## svf-1 – Ceramide-binding protein svf-1 in Neurospora crassa

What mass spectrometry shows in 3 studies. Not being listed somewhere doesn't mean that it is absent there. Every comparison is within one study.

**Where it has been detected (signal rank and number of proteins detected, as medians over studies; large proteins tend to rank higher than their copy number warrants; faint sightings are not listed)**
• cultured cells	#730 of 3200 (2 studies, 680 to 780)
• mycelium	#840 of 3600 (1 study)
• conidia	#1000 of 3600 (1 study)